## CDC5L, Cell division cycle 5-like protein in Homo sapiens (entries 1 to 242 of 970)

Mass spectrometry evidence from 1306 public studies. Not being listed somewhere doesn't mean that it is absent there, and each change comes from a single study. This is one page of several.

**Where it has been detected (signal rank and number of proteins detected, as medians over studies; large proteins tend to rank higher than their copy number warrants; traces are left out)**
tear fluid — no. 91 of 2400 (3 studies, 80 to 100)
meninges — no. 130 of 3100 (1 study)
JJN-3 cells — no. 240 of 8400 (1 study)
carotid atherosclerotic plaque — no. 180 of 4400 (1 study)
osteosarcoma cells — no. 250 of 7100 (1 study)
lung adenocarcinoma cells — no. 220 of 5600 (3 studies, 160 to 2000)
giant cell tumor of bone cells — no. 290 of 7000 (1 study)
KYSE-270 cells — no. 320 of 8300 (1 study)
1BR3-hTERT cells — no. 340 of 7400 (1 study)
293T cells (Homo sapiens with Severe acute respiratory syndrome coronavirus 2) — no. 340 of 7600 (1 study)
RC-K8 cells — no. 350 of 7800 (1 study)
Flp-In T-REx 293 cells — no. 370 of 8300 (1 study)
NCI-H929 cells — no. 370 of 8500 (1 study)
HLE-B3 cells — no. 290 of 4600 (1 study)
1321N1 cells — no. 480 of 11000 (1 study)
TIG-3 cells — no. 380 of 6700 (1 study)
NALM-6 cells — no. 430 of 8100 (1 study)
embryoid bodies — no. 430 of 7200 (1 study)
embryo — no. 180 of 1200 (1 study)
acute myeloid leukemia cells — no. 350 of 4300 (1 study)
COR-L24 cells — no. 490 of 8500 (1 study)
aqueous humor — no. 140 of 640 (2 studies, 100 to 170)
SNU-423 cells — no. 440 of 6600 (1 study)
D283 Med cells — no. 540 of 9600 (1 study)
interventricular septum — no. 410 of 5400 (1 study)
MAST109 cells — no. 520 of 8700 (1 study)
MOLT-4 cells — no. 410 of 5600 (2 studies, 300 to 520)
stem cell-derived cerebral organoids — no. 420 of 5600 (1 study)
SW480 and SW620 cells — no. 340 of 3700 (1 study)
Hep3B2.1-7 cells — no. 460 of 6600 (1 study)
urothelial cells (Homo sapiens with BK polyomavirus) — no. 490 of 7500 (1 study)
cultured breast cell line — no. 480 of 6900 (1 study)
Mast97 cells — no. 540 of 8700 (1 study)
urothelial cells — no. 510 of 7500 (1 study)
KCNR cells — no. 550 of 8700 (1 study)
HMC3 cells — no. 540 of 8100 (2 studies, 450 to 630)
iPSC-derived neural cells — no. 550 of 8300 (1 study)
TEX cells — no. 500 of 6800 (1 study)
MO3.13 cells — no. 260 of 1800 (4 studies, 110 to 790)
naive pluripotent stem cells — no. 410 of 4300 (1 study)
CD34+ hematopoietic stem/progenitor cells — no. 530 of 7000 (1 study)
MCF7 and T47D cells — no. 540 of 7400 (1 study)
NCI-H1568 cells — no. 540 of 7200 (1 study)
KBM-7 cells — no. 560 of 7500 (1 study)
SU.86.86 cells — no. 580 of 7900 (1 study)
HEL92.1.7 cells — no. 500 of 5800 (1 study)
OCI-Ly1 cells — no. 580 of 7900 (1 study)
sputum — no. 340 of 2600 (1 study)
MEL202 R625G-DEG cells — no. 590 of 7900 (1 study)
PeTa cells — no. 410 of 3700 (1 study)
KM12 cells — no. 500 of 5500 (2 studies, 430 to 580)
iPSC-derived neuronal cells — no. 600 of 7600 (1 study)
OMM2.3 cells — no. 400 of 3300 (1 study)
293T cells — no. 520 of 5400 (2 studies, 340 to 700)
spleen — no. 400 of 3200 (1 study)
cancer cell lines — no. 590 of 6900 (2 studies, 560 to 630)
LS180 cells — no. 750 of 11000 (1 study)
Huh7 cells (Homo sapiens with Severe acute respiratory syndrome coronavirus 2) — no. 550 of 5900 (2 studies, 400 to 700)
SET-2 cells — no. 560 of 5900 (1 study)
UT-7 cells — no. 560 of 5900 (1 study)
HFFF-TERT fibroblasts (Homo sapiens with Human betaherpesvirus 5) — no. 610 of 7000 (2 studies, 560 to 660)
WaGa cells (Homo sapiens with Merkel cell polyomavirus) — no. 470 of 4200 (1 study)
MDA-MB-435 cells — no. 330 of 2000 (1 study)
RD cells (Homo sapiens with Enterovirus A71) — no. 380 of 2600 (1 study)
luminal progenitor cells — no. 560 of 5800 (1 study)
VM-Cub-1 cells — no. 360 of 2400 (1 study)
VL-17A cells — no. 590 of 6100 (1 study)
peripheral blood AML blasts — no. 560 of 5500 (1 study)
SW1990 cells — no. 630 of 7000 (1 study)
LM3 cells — no. 550 of 5300 (1 study)
SUIT-2.028 cells — no. 320 of 1700 (1 study)
N/TERT-1 keratinocytes — no. 630 of 6900 (1 study)
skin tumor — no. 610 of 6500 (1 study)
renal proximal tubular epithelial cells (Homo sapiens with BK polyomavirus) — no. 660 of 7500 (1 study)
embryonic stem cells — no. 650 of 7100 (6 studies, 210 to 1200)
peripheral blood leukemia cells — no. 580 of 5600 (3 studies, 540 to 760)
lung microvascular endothelial cells — no. 520 of 4600 (1 study)
mammary xenograft tumor (Homo sapiens with Mus musculus) — no. 700 of 8100 (1 study)
LP-1 cells — no. 700 of 8100 (1 study)
breast cell lines — no. 380 of 2300 (1 study)
Hs 578T cells — no. 590 of 5600 (2 studies, 400 to 770)
T-REx-293 cells — no. 660 of 7100 (2 studies, 500 to 820)
blood serum — no. 290 of 1300 (1 study)
JeKo-1 cells — no. 590 of 5500 (1 study)
Patu-T cells — no. 420 of 2800 (1 study)
medulloblastoma tumor — no. 730 of 8300 (1 study)
renal proximal tubular epithelial cells — no. 700 of 7500 (1 study)
HFFF-TERT fibroblasts (Homo sapiens with human cytomegalovirus) — no. 620 of 5800 (1 study)
ERα-CALUX cells — no. 560 of 4700 (1 study)
maternal-fetal contact region — no. 280 of 1200 (1 study)
ventricular zone — no. 420 of 2600 (1 study)
QBI-293 cells — no. 680 of 7000 (1 study)
HFFF2 cells (Homo sapiens with Human betaherpesvirus 5) — no. 680 of 6800 (1 study)
BeWo b30 cells — no. 520 of 4000 (1 study)
U1 cells (Homo sapiens with Human immunodeficiency virus 1) — no. 670 of 6400 (1 study)
gastric cancer cell lines — no. 720 of 7500 (1 study)
HEK293T cells (Homo sapiens with Severe acute respiratory syndrome coronavirus 2) — no. 600 of 5200 (1 study)
prostate cancer cells — no. 560 of 4500 (4 studies, 310 to 1000)
MKL-1 cells (Homo sapiens with Merkel cell polyomavirus) — no. 520 of 3900 (1 study)
SF188 cells — no. 440 of 2800 (1 study)
HaCaT cells (Homo sapiens with Human alphaherpesvirus 1) — no. 640 of 5800 (1 study)
metastatic pancreatic ductal adenocarcinoma tumor — no. 710 of 7000 (1 study)
A549 cells (Homo sapiens with Human adenovirus C serotype 5) — no. 640 of 5600 (1 study)
NB4 cells — no. 610 of 4900 (2 studies, 580 to 630)
SQ20B cells — no. 490 of 3200 (1 study)
OCI-AML2 cells — no. 630 of 5200 (2 studies, 600 to 660)
medulloblastoma — no. 760 of 7700 (2 studies, 700 to 820)
451Lu cells — no. 550 of 4000 (1 study)
SK-N-SH cells (Homo sapiens with Severe acute respiratory syndrome coronavirus 2) — no. 600 of 4600 (1 study)
femoral artery — no. 530 of 3600 (1 study)
pancreatic cancer cells — no. 700 of 6300 (3 studies, 600 to 1600)
LNCaP-abl cells — no. 380 of 1900 (1 study)
HPB-ALL cells — no. 500 of 3200 (1 study)
CHP-212 cells — no. 390 of 1900 (1 study)
iPSC-derived cardioids — no. 600 of 4600 (1 study)
SaOS-2 cells — no. 650 of 5400 (2 studies, 420 to 890)
neural progenitor cells — no. 720 of 6500 (4 studies, 520 to 730)
CD34+ bone marrow cells — no. 570 of 4100 (1 study)
KG-1a cells — no. 690 of 6000 (1 study)
A549 cells (Homo sapiens with Simian adenovirus Y25 with Severe acute respiratory syndrome coronavirus 2) — no. 720 of 6400 (1 study)
astrocytes (Homo sapiens with Human immunodeficiency virus 1 with Severe acute respiratory syndrome coronavirus 2) — no. 670 of 5600 (1 study)
TT cells — no. 810 of 8100 (1 study)
Burkitt lymphoma tumor — no. 630 of 4900 (1 study)
CHME3 cells — no. 560 of 3800 (1 study)
osteoblasts — no. 770 of 7100 (1 study)
cortical plate — no. 470 of 2600 (1 study)
RKO cells — no. 670 of 5200 (9 studies, middle half 650 to 810)
fibroblasts (Homo sapiens with Human betaherpesvirus 5) — no. 770 of 6900 (1 study)
Expi293F cells — no. 540 of 3400 (1 study)
stem cell-derived islets — no. 640 of 4700 (1 study)
EOL-1 cells — no. 710 of 5900 (1 study)
fibroblasts (Homo sapiens with human cytomegalovirus) — no. 770 of 6600 (1 study)
MD55A3 cells — no. 830 of 7700 (1 study)
iPS cells — no. 550 of 3400 (5 studies, 270 to 1200)
Flp-In 293 cells — no. 830 of 7700 (1 study)
peripheral blood leukocytes — no. 610 of 4100 (1 study)
Huh7 cells (Homo sapiens with SARS coronavirus) — no. 760 of 6500 (1 study)
pericytes (Homo sapiens with Severe acute respiratory syndrome coronavirus 2) — no. 770 of 6500 (1 study)
lentoid bodies — no. 890 of 8700 (1 study)
PL-21 cells — no. 720 of 5700 (1 study)
KM12L4a cells — no. 720 of 5600 (1 study)
SNU-C5 cells (Homo sapiens with Escherichia coli) — no. 920 of 9100 (1 study)
lymphoma cell lines — no. 920 of 9100 (1 study)
MM6 cells — no. 750 of 5900 (1 study)
A431/CCKBR cells — no. 580 of 3500 (1 study)
peripheral blood mononuclear cells — no. 750 of 5900 (5 studies, 430 to 1800)
NB1 cells — no. 900 of 8300 (2 studies, 580 to 1200)
tumor — no. 780 of 6200 (1 study)
U937 cells — no. 720 of 5400 (6 studies, 530 to 1000)
BT-549 cells — no. 760 of 5900 (4 studies, 540 to 1300)
KG-1 cells — no. 770 of 6000 (1 study)
cultured cancer cells — no. 900 of 8300 (1 study)
PLB-985 cells — no. 760 of 5900 (1 study)
HBLAK cells — no. 490 of 2400 (1 study)
dermal lymphatic endothelial cells — no. 680 of 4600 (1 study)
T-ALL cells — no. 690 of 4800 (2 studies, 590 to 790)
Jurkat cells — no. 750 of 5600 (19 studies, middle half 580 to 1100)
GAMG cells — no. 830 of 7000 (2 studies, 830 to 840)
lymphoblastoid cells — no. 600 of 3600 (2 studies, 580 to 620)
HEK293T cells — no. 720 of 5200 (47 studies, middle half 470 to 930)
C-28/I2 cells — no. 620 of 3800 (1 study)
DAOY cells — no. 780 of 5900 (2 studies, 550 to 1000)
22Rv1 cells — no. 720 of 5100 (9 studies, middle half 400 to 1000)
OCI-AML5 cells — no. 780 of 5900 (1 study)
Ishikawa cells — no. 740 of 5400 (2 studies, 340 to 1100)
SNU-C5 cells — no. 910 of 8000 (1 study)
Caco-2 cells (Homo sapiens with Severe acute respiratory syndrome coronavirus 2) — no. 730 of 5100 (4 studies, 530 to 1000)
P12-ICHIKAWA cells — no. 590 of 3300 (1 study)
HUVEC-CS cells — no. 790 of 5900 (1 study)
astrocytes (Homo sapiens with Severe acute respiratory syndrome coronavirus 2) — no. 770 of 5600 (1 study)
fibroblasts (Homo sapiens with Murine respirovirus) — no. 880 of 7300 (1 study)
THP-1 cells (Homo sapiens with Semliki Forest virus) — no. 730 of 4900 (1 study)
NCI-H660 cells — no. 1000 of 9500 (1 study)
iPSC-derived myoblasts — no. 790 of 5700 (1 study)
1411H cells — no. 480 of 2100 (1 study)
AC16 cells (Homo sapiens with Severe acute respiratory syndrome coronavirus 2) — no. 690 of 4400 (1 study)
OCI-AML3 cells — no. 690 of 4300 (3 studies, 670 to 730)
pericytes (Homo sapiens with Human immunodeficiency virus 1 with Severe acute respiratory syndrome coronavirus 2) — no. 840 of 6500 (1 study)
HAP1 cells — no. 880 of 7000 (12 studies, middle half 670 to 1000)
glioma stem cells — no. 880 of 7000 (3 studies, 600 to 1500)
Calu-3 cells — no. 900 of 7400 (2 studies, 360 to 1400)
OV231 cells — no. 890 of 7200 (1 study)
dermal microvascular endothelial cells — no. 860 of 6700 (2 studies, 640 to 1100)
Mono-Mac-6 cells — no. 810 of 6000 (1 study)
OCI cells — no. 560 of 2900 (1 study)
iPSC-derived cardiac cells — no. 870 of 6800 (1 study)
SH-SY5Y cells — no. 890 of 7100 (16 studies, middle half 740 to 1200)
MDA-MB-231-LM2 cells — no. 790 of 5600 (1 study)
Huh7 cells (Homo sapiens with MERS coronavirus) — no. 880 of 6900 (1 study)
U2OS cells — no. 740 of 4800 (20 studies, middle half 540 to 970)
urothelial tumor cells — no. 650 of 3700 (1 study)
B-ALL cells — no. 460 of 1800 (1 study)
HFFF-TERT fibroblasts — no. 880 of 6900 (2 studies, 770 to 1000)
HSMM-C3 cells — no. 690 of 4100 (1 study)
HFFF-TERT fibroblasts (Homo sapiens with Vaccinia virus) — no. 890 of 6900 (2 studies, 800 to 990)
RH36 cells — no. 700 of 4300 (1 study)
NT2-D1 cells — no. 740 of 4800 (1 study)
telencephalic organoids — no. 820 of 5900 (1 study)
induced pluripotent stem cells — no. 900 of 7000 (20 studies, middle half 650 to 1100)
neurons — no. 820 of 5800 (1 study)
HK-2 cells (Homo sapiens with Severe acute respiratory syndrome coronavirus 2) — no. 710 of 4300 (1 study)
AML cells — no. 840 of 6000 (3 studies, 690 to 1300)
GP2d cells — no. 850 of 6200 (1 study)
Panc 10.05 cells — no. 810 of 5500 (1 study)
OECM-1 cells — no. 890 of 6700 (1 study)
HEK293 cells — no. 820 of 5500 (51 studies, middle half 600 to 1000)
UM-UC-3 cells — no. 710 of 4100 (2 studies, 460 to 960)
BPH1 cells — no. 440 of 1600 (1 study)
GSC456 glioblastoma stem cells — no. 920 of 7000 (1 study)
MDA-MB-468 cells — no. 830 of 5600 (5 studies, 340 to 1500)
SK-N-BE(2) cells (Homo sapiens with Human alphaherpesvirus 3) — no. 830 of 5600 (1 study)
SD-1 cells — no. 840 of 5700 (1 study)
pancreatic neuroendocrine neoplasm — no. 930 of 7000 (1 study)
SW1463 cells — no. 1000 of 8600 (1 study)
H4 cells — no. 800 of 5100 (1 study)
Ewing sarcoma xenograft tumors (Homo sapiens with Mus musculus) — no. 840 of 5600 (1 study)
trophectoderm-like cells — no. 1000 of 8600 (1 study)
SKM-1 cells — no. 880 of 6000 (1 study)
double-positive cells — no. 860 of 5800 (1 study)
hippocampal graft (Homo sapiens with Mus musculus) — no. 1000 of 7600 (1 study)
skeletal muscle fibers — no. 500 of 1900 (6 studies, 370 to 1300)
ME-1 cells — no. 870 of 5800 (1 study)
endothelial cells — no. 750 of 4300 (1 study)
A673 cells — no. 880 of 5900 (2 studies, 490 to 1300)
urothelial tumoroids — no. 710 of 3800 (1 study)
OPM-2 cells — no. 1000 of 8100 (1 study)
neural stem cells — no. 1100 of 8400 (2 studies, 750 to 1400)
pancreatic cancer cell lines — no. 680 of 3500 (1 study)
SEM cells — no. 1000 of 8100 (1 study)
SKOV3-IP1 cells — no. 920 of 6300 (1 study)
ovarian clear cell carcinoma cells — no. 910 of 6100 (1 study)
placental villi (Homo sapiens with Zika virus) — no. 660 of 3200 (1 study)
PNT1A cells — no. 850 of 5300 (1 study)
HCCLM3 cells — no. 890 of 5800 (1 study)
CD4+CCR6+ T cells — no. 830 of 5000 (1 study)
WPMY-1 cells — no. 650 of 3100 (1 study)
valve interstitial cells — no. 1000 of 7600 (1 study)
Ewing sarcoma cells — no. 1000 of 7300 (1 study)
SIG-M5 cells — no. 900 of 5800 (1 study)
HaCaT cells — no. 820 of 4900 (6 studies, 700 to 1400)
cervical squamous cell carcinoma cells — no. 940 of 6300 (1 study)
PEO1 cells — no. 930 of 6300 (1 study)